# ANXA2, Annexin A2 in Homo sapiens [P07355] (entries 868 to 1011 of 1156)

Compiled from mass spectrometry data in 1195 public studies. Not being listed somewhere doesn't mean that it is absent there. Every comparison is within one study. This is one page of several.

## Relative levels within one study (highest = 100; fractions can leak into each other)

  Caco-2 cells membranes 100, PNT2 cells membranes 73, SK-BR-3 cells membranes 20
  HUVEC 100, iPSC-derived endothelial cells 77, induced pluripotent stem cells 2
  CAL-33 cells 100, SK-N-AS cells 87, HEK293T cells 7, Jurkat cells 3
  skull 100, vertebra 50, pelvis 46
  U2OS cells 100, RPE1 cells 89, HCT116 cells 54, HEK293T cells 8
  SNU-387 cells 100, SNU-182 cells 92, PH5CH hepatocytes 59, HLF cells 40, down to HepG2 cells 1
  SNU-387 cells 100, SNU-182 cells 92, PH5CM-LTb1 cells 84, PH5CH-LTm cells 81, down to HepG2 cells 1
  NCI-H1975 cells culture medium 100, NCI-H1437 cells culture medium 72, NCI-H23 cells culture medium 41
  SH-SY5Y cells 100, NBL-S cells 36
  astrocytes 100, GIN31 cells 99, GIN8 cells 41, GIN28 cells 41
  KURAMOCHI cells 100, NIH:OVCAR-3 cells 70, SK-OV-3 cells 59, ES-2 cells 55, down to A2780 cells 1
  K562 cells 100, NOMO-1 cells 44, MOLM-16 cells 11
  MCF10A cells 100, MDA-MB-231 cells 59, BT-549 cells 43
  fractions of HEK293T cells: microsomes 100, whole 90, REEP5-positive ER membrane vesicles 53
  fractions of HEK293T cells: microsomes 100, whole 86, SEC61b-positive ER membrane vesicles 44

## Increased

  human 22Rv1 prostate cancer cells; PeS-9 (4 µM, 48 h) vs DMSO vehicle: 4.6× (n=3)
  human A375 melanoma cells; CR-1-31-B (10 nM, 36 h) vs DMSO: 2.3× (n=4)
  BRAF-inhibitor-resistant human A375R melanoma cells selected with PLX4032 vs human A375 melanoma cells; BRAF-inhibitor-resistant A375R vs parental A375, both DMSO-treated: 2.1× (n=4)
  human A549 lung adenocarcinoma cells; dexamethasone (1 µM, 48 h) vs untreated: 1.5× (n=4)
  human A673 Ewing sarcoma cells with doxycycline-inducible EWSR1-FLI1 shRNA; doxycycline-induced EWSR1-FLI1 knockdown vs untreated: 2.1× (n=3)
  albumin-depleted amniotic fluid from pregnant women; about 26 weeks vs about 20 weeks of gestation: 1.4× (n=7)
  albumin-depleted amniotic fluid from pregnant women; about 31-33 weeks vs about 20 weeks of gestation: 1.8× (n=7)
  angular gyrus of human brain, sarkosyl-insoluble fraction; Alzheimer's disease vs age-matched controls: 1.9× (n=44)
  chromatin fraction of human BLaER1 cells; 24 h after induction vs uninduced, both DMSO vehicle: 3.8× (n=3)
  chromatin fraction of human BLaER1 cells; ML-792 (SUMOi) vs DMSO, 24 h after induction: 2× (n=3)
  large extracellular vesicles isolated from blood plasma of healthy adults; 7 days storage vs immediate processing, citrate tube: 4.5× (n=3)
  extracellular vesicles from conditioned medium of human bone marrow mesenchymal stromal cells vs extracellular vesicles prepared from unconditioned platelet lysate-supplemented culture medium; active MSC-EV preparations vs platelet lysate EV control: 4.9× (n=3)
  differentiated epithelial cells of human colon organoids grown in vitro vs stem cells of human colon organoids grown in vitro; differentiated cells vs stem cells: 1.6× (n=3)
  human EW-1 Ewing sarcoma cells with doxycycline-inducible EWSR1-FLI1 shRNA; doxycycline-induced EWSR1-FLI1 knockdown vs untreated: 1.7× (n=3)
  human EW-3 Ewing sarcoma cells with doxycycline-inducible EWSR1-ERG shRNA; doxycycline-induced EWSR1-ERG knockdown vs untreated: 2.6× (n=3)
  human EW-7 Ewing sarcoma cells with doxycycline-inducible EWSR1-FLI1 shRNA; doxycycline-induced EWSR1-FLI1 knockdown vs untreated: 1.9× (n=3)
  microdissected parenchymal regions of pancreas from pancreatic ductal adenocarcinoma patients; neoplastic parenchyma vs histologically healthy acinar parenchyma: 3.5× (n=9)
  frontal cortex tissue homogenates from human donors; cerebral amyloid angiopathy vs non-demented controls (Braak 0-3): 2.6× (n=5)
  patient-derived GNS166 glioma stem cells cultured as adherent neural stem cell cultures; 5 µM FRB44 vs untreated: 1.8× (n=4)
  patient-derived GNS166 glioma stem cells cultured as adherent neural stem cell cultures; 5 µM FRB56 vs untreated: 1.6× (n=4)
  human GSC456 glioblastoma stem cells; YRDC knockdown vs control knockdown, both in high threonine medium: 1.8× (n=4)
  human HDMB03 Group 3 medulloblastoma cells; SMARCA4 knockdown vs control: 1.5× (n=4)
  human HEK293 cells; COX6B1 knockout vs wild type: 2.3× (n=3)
  human HEK293 cells; ATP5F1B knockout vs wild type: 3.5× (n=3)
  human HEK293 cells; SDHA knockout vs control: 2.3× (n=3)
  human HEK293T cells; NDUFAF1 knockout vs wild type: 1.5× (n=3)
  human HEK293T cells; NDUFB10 knockout vs wild type: 1.5× (n=3)
  CD34-positive hematopoietic stem cells from mobilized peripheral blood of healthy donors, expanded in vitro; 14 days on 3D PDMS scaffolds vs day 0: 2× (n=4)
  human induced pluripotent stem cells undergoing hepatogenic differentiation; day 12 of hepatogenic differentiation vs day 0 undifferentiated: 7.6× (n=4)
  human induced pluripotent stem cells undergoing hepatogenic differentiation; day 12 of HC3X differentiation vs day 0 undifferentiated: 6× (n=4)
  human induced pluripotent stem cells undergoing hepatogenic differentiation; day 20 of HC3X differentiation vs day 0 undifferentiated: 6.3× (n=4)
  human HT29 colorectal cancer cells; PHD2 and GSTP1 double knockout vs control: 1.5× (n=3)
  NP-40-insoluble fraction of human IMR90 lung fibroblasts; replicative senescent vs proliferative, both ATP-supplemented: 1.6× (n=4)
  induced hepatocytes differentiated from human iPSCs in culture vs human induced pluripotent stem cells; induced hepatocytes vs iPSCs, both control: 24× (n=5)
  human hiPSC-derived Ngn2-induced neurons vs human hiPSCs; Ngn2-induced neurons (18 days) vs hiPSCs: 3.6× (n=2)
  human iPSC-derived NGN2-induced glutamatergic neurons; differentiation time point 10 vs time point 1: 3.1× (n=2)
  day-12 induced neurons derived from human H9 embryonic stem cells; ATG12 knockout vs wild type: 1.8× (n=3)
  human iPSC-derived NGN2-induced glial-free excitatory neurons (igNeurons) differentiated from iPSCs; 9 days of differentiation vs undifferentiated iPSCs: 9.2× (n=3)
  human iPSC-derived NGN2-induced glial-free excitatory neurons (igNeurons) differentiated from iPSCs; day 40 neurons vs undifferentiated iPSCs: 11× (n=3)
  human iPSC-derived cells carrying doxycycline-inducible NGN2, cultured feeder-free; day 7 of neuronal induction vs undifferentiated iPSCs: 3.3× (n=3)
  human iPSC-derived cells carrying doxycycline-inducible NGN2, cultured feeder-free; day 14 of neuronal induction vs undifferentiated iPSCs: 2.3× (n=3)
  human iPSC-derived cardiomyocytes; day 60 vs day 5 of maturation, wild type: 2.1× (n=3)
  human iPSC-derived cardiomyocytes; day 60 vs day 5 of maturation, cTnC D65A mutant: 6.1× (n=3)
  human iPSC-derived endothelial cells vs human induced pluripotent stem cells; iPSC-derived endothelial cells (day 21) vs undifferentiated iPSCs: 28× (n=3)
  human induced pluripotent stem cells differentiated into keratinocytes in culture; day 17 of differentiation vs day 0: 15× (n=5)
  human Ff-I01 iPSCs differentiated into hepatocyte-like cells in 2D culture; day 4 of differentiation vs day 0 iPSCs: 7.7× (n=2)
  human Ff-I01 iPSCs differentiated into hepatocyte-like cells in 2D culture; day 7 of differentiation vs day 0 iPSCs: 12× (n=3)
  human Ff-I01 iPSCs differentiated into hepatocyte-like cells in 2D culture; day 9 of differentiation vs day 0 iPSCs: 15× (n=3)
  human Ff-I01 iPSCs differentiated into hepatocyte-like cells in 2D culture; day 11 of differentiation vs day 0 iPSCs: 17× (n=3); this study has 3 more such comparisons
  lysosomes isolated by Lyso-IP from human K562 CRISPRi cells (total lysosomal extract); ATP6V1E1 knockdown vs non-targeting control: 2× (n=3)
  formalin-fixed paraffin-embedded kidney transplant biopsies from patients; polyomavirus BK nephropathy vs stable graft function control: 2.7× (n=5, technical repeats)
  liver tissue from patients with hepatocellular carcinoma; hepatocellular carcinoma tumor vs adjacent non-tumor tissue: 1.9× (n=124)
  liver tissue of hepatocellular carcinoma patients; hepatocellular carcinoma tumor vs matched adjacent non-tumor tissue: 1.9× (n=8)
  formalin-fixed paraffin-embedded liver tissue from patients with hepatocellular carcinoma; lymphocyte-rich hepatocellular carcinoma vs adjacent normal tissue: 1.8× (n=13)
  human LNCaP cells; compound T (48 h) vs DMSO: 3.4× (n=3)
  human LUHMES cells differentiated towards neurons in culture; day 15 of differentiation vs day 0, wild type: 28× (n=3)
  human MCF10A cells; TGF-β1 (10 days) vs untreated: 1.4× (n=2)
  human MCF-7 breast cancer cells FACS-sorted from 3D spheroids; co-culture with neural progenitor cells vs spheroids alone: 1.7× (n=4)
  human MCF7 breast cancer cells; long-term estrogen-deprived (LTED) cells in their own estrogen-free medium vs parental cells in normal medium: 1.7× (n=3)
  human MDA-MB-231 breast cancer cells; palbociclib (7 days) vs DMSO, in serum-containing medium: 1.9× (n=2)
  human MDA-MB-231 breast cancer cells; palbociclib (7 days) vs DMSO, serum-free medium for the last 24 h: 1.9× (n=3)
  serum-free culture medium of human MDA-MB-231 breast cancer cells; palbociclib (7 days) vs DMSO: 1.6× (n=3)
  human MDA-MB-231 triple-negative breast cancer cells; radioresistant vs parental (radiosensitive): 1.6× (n=3)
  human MHH-ES-1 Ewing sarcoma cells with doxycycline-inducible EWSR1-FLI1 shRNA; doxycycline-induced EWSR1-FLI1 knockdown vs untreated: 2.3× (n=3)
  mitochondria isolated from COX4I1-knockout human MOLM-13 leukemia cells; wild-type COX4I1 cDNA vs empty vector: 1.5× (n=3)
  formalin-fixed paraffin-embedded pancreas tissue from people; pancreatic ductal adenocarcinoma vs normal: 4.3× (n=9)
  pancreatic cells differentiated in vitro from human embryonic stem cell line HUES8; day 59 duct-like organoids vs day 13 pancreatic progenitors: 1.3× (n=3)
  human PaTu-8902 pancreatic cancer cells; 500 nM brequinar (7 days) vs DMSO: 1.6× (n=3)
  human PaTu-8902 pancreatic cancer cells; 5 uM brequinar (7 days) vs DMSO: 2× (n=3)
  human RD-ES Ewing sarcoma cells with doxycycline-inducible EWSR1-FLI1 shRNA; doxycycline-induced EWSR1-FLI1 knockdown vs untreated: 2.3× (n=3)
  human SH-SY5Y neuroblastoma cells; heterozygous USP7 knockout vs wild type, differentiated: 2× (n=3)
  human SH-SY5Y neuroblastoma cells; FT671 vs DMSO, undifferentiated: 3.9× (n=3)
  skin tape strips from adults with moderate-to-severe atopic dermatitis, abrocitinib arm; abrocitinib 4 weeks vs before treatment, lesional skin: 2× (n=11)
  3D aggregates of human embryonic stem cell-derived cardiomyocytes (H9 line), 60 days old; sham-irradiated cultures at 7 days vs 1 day: 2.6× (n=5)
  laser-microdissected substantia nigra of human post-mortem brain; elderly vs young: 1.7× (n=7)
  human SU-DHL-6 diffuse large B cell lymphoma cells; DOT1L inhibitor plus EZH2 inhibitor vs DMSO: 1.6× (n=4)
  human SW1222 colorectal cancer cells; hypoxia vs normoxia, both at pH 6.4: 1.6× (n=3)
  human TC-32 Ewing sarcoma cells with doxycycline-inducible EWSR1-FLI1 shRNA; doxycycline-induced EWSR1-FLI1 knockdown vs untreated: 1.5× (n=3)
  laser-microdissected grey matter of temporal cortex from human post-mortem brain; semantic dementia vs non-demented controls: 2.2× (n=22)
  PMA-differentiated human THP-1 macrophages; MVA infection (12 h) vs mock-infected (12 h): 1.4× (n=2)
  PMA-differentiated human THP-1 macrophages; MVA infection with cytosine arabinoside (12 h) vs mock-infected (12 h): 1.4× (n=2)
  PMA-differentiated human THP-1 macrophages vs human THP-1 cells; PMA-differentiated M0 macrophages vs undifferentiated THP-1 monocytes: 15× (n=3)
  human naive pluripotent stem cells differentiated in 2D culture toward trophectoderm; 2% DMSO vs N2B27 medium without DMSO: 1.9×
  human U1 promonocytic cells latently infected with HIV-1; prostratin vs untreated: 2.3× (n=3)
  human U1 promonocytic cells latently infected with HIV-1; DON plus prostratin vs untreated: 1.3× (n=3)
  human U937 promonocytic cells; prostratin vs untreated: 1.5× (n=3)
  human VCaP prostate cancer cells after 2 days in hormone-deprived medium; 1 nM R1881 for 14 h vs DMSO: 2× (n=3)
  human VCaP prostate cancer cells after 2 days in hormone-deprived medium; 1 nM R1881 for 28 h vs DMSO: 2.4× (n=3)
  tissue-engineered human veins; reconditioning with whole blood vs decellularized: 1.8× (n=15)
  human WI-38 fibroblast cells; aging vs control: 1.6×

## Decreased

  human 22Rv1 prostate cancer cells vs human RWPE-1 benign prostate epithelial cells; 22Rv1 prostate cancer cells vs benign RWPE-1 cells, both in MEM: 130× (n=3)
  human 22Rv1 prostate cancer cells expressing CRISPRi; PTGES3 CRISPRi knockdown vs control sgRNA: 6.9× (n=3)
  adrenal gland tissue from children; adrenocortical tumour vs normal adrenal tissue: 1.8× (n=32)
  aortic valve tissue from human patients; severe calcific aortic stenosis vs non-stenotic controls: 1.6× (n=9)
  primary B cells isolated from human peripheral blood and cultured; EBV infection (4 days) vs uninfected: 1.7× (n=3)
  primary B cells isolated from human peripheral blood and cultured; EBV infection (7 days) vs uninfected: 1.6× (n=3)
  primary B cells isolated from human peripheral blood and cultured; EBV infection (14 days) vs uninfected: 1.5× (n=3)
  human BT-549 breast cancer cells vs human MCF-10A breast epithelial cells; BT-549 triple-negative breast cancer cells vs non-tumorigenic MCF-10A cells: 2.3× (n=9)
  extracellular vesicles isolated from the interstitium of human colon tissue; colon tumour vs non-tumour mucosa: 1.6× (n=10)
  cultured human cells; FBL knockdown vs scrambled control, 96 h: 3.1× (n=3)
  human neural stem cells differentiated in culture for 14 days vs human neural stem cells in culture; 14 days of differentiation (PBS) vs undifferentiated: 3.4× (n=3)
  human neocortex-derived neuroepithelial stem cell cultures; 30 days of differentiation vs undifferentiated stem cells: 2.3× (n=3)
  human neocortex-derived neuroepithelial stem cell cultures; 60 days of differentiation vs undifferentiated stem cells: 1.6× (n=3)
  human neocortex-derived neuroepithelial stem cell cultures; 90 days of differentiation vs undifferentiated stem cells: 2.8× (n=3)
  purified Chlamydia trachomatis L2 elementary bodies after incubation with human serum; normal human serum vs heat-inactivated human serum: 1.6× (n=3)
  FACS-sorted erythroid cells from in vitro differentiation of human CD34+ hematopoietic stem and progenitor cells; late basophilic stage vs proerythroblast/early basophilic stage: 1.6× (n=4)
  FACS-sorted erythroid cells from in vitro differentiation of human CD34+ hematopoietic stem and progenitor cells; polychromatophilic stage vs late basophilic stage: 2× (n=4)
  esophageal biopsies from people; active eosinophilic esophagitis vs controls without active disease: 1.7× (n=15)
  laser-microdissected epithelial cells from human fallopian tube lesions and high-grade serous carcinoma; STIL vs FOXJ1-negative epithelium: 1.7× (n=8)
  laser-microdissected epithelial cells from human fallopian tube lesions and high-grade serous carcinoma; invasive carcinoma vs FOXJ1-negative epithelium: 3.4× (n=6)
  serum-free conditioned medium of human HBEC3-KT bronchial epithelial cells; EGFR L858R with dominant-negative p53 C-terminal fragment vs GFP with wild-type p53: 1.8× (n=3)
  human HEK293T cells; TIMMDC1 knockout vs wild type: 2× (n=3)
  human HT-29 colorectal adenocarcinoma cells; 25 µM mitragynine (24 h) vs DMSO vehicle: 1.9× (n=5)
  human HT-29 colorectal adenocarcinoma cells; 50 µM mitragynine (24 h) vs DMSO vehicle: 1.7× (n=5)
  H9 human embryonic stem cells differentiating into induced neurons by NGN2 induction; day 4 vs day 0 of neuronal differentiation: 1.5× (n=2)
  H9 human embryonic stem cells differentiating into induced neurons by NGN2 induction; day 6 vs day 0 of neuronal differentiation: 2.9× (n=2)
  H9 human embryonic stem cells differentiating into induced neurons by NGN2 induction; day 8 vs day 0 of neuronal differentiation: 3.9× (n=2)
  H9 human embryonic stem cells differentiating into induced neurons by NGN2 induction; day 10 vs day 0 of neuronal differentiation: 6.3× (n=2)
  H9 human embryonic stem cells differentiating into induced neurons by NGN2 induction; day 12 vs day 0 of neuronal differentiation: 8.3× (n=2)
  human iPSC-derived NGN2-induced glial-free excitatory neurons (igNeurons) differentiated from iPSCs; day 15 vs day 9 of differentiation: 1.6× (n=3)
  human induced pluripotent stem cells 201B7 vs human dermal fibroblasts HDF1388 in culture; iPSC 201B7 vs parental dermal fibroblasts: 10× (n=3)
  human induced pluripotent stem cells differentiated into keratinocytes in culture; passage 0 vs day 17 of differentiation: 1.7× (n=5)
  human KOLF2.1J iPSCs differentiated into neurons in culture; day 14 of neuronal differentiation vs undifferentiated iPSCs: 1.7× (n=5)
  human KM-12 colorectal cancer cells; 100 nM CG-428 (2 h) vs DMSO: 1.6× (n=3)
  immortalized human KM155C25 skeletal muscle satellite cells; differentiation day 2 (48 h) vs proliferating myoblasts (day -1): 1.4× (n=3)
  immortalized human KM155C25 skeletal muscle satellite cells; differentiation day 3 (72 h) vs proliferating myoblasts (day -1): 2× (n=3)
  immortalized human KM155C25 skeletal muscle satellite cells; differentiation day 4 (96 h) vs proliferating myoblasts (day -1): 2.2× (n=3)
  fresh-frozen tumour tissue from patients with liver or bile duct cancers; hepatocellular carcinoma vs intrahepatic cholangiocarcinoma on normal liver: 2.5× (n=6)
  human LNCaP prostate cancer cells vs human RWPE-1 benign prostate epithelial cells; LNCaP prostate cancer cells vs benign RWPE-1 cells, both in MEM: 180× (n=3)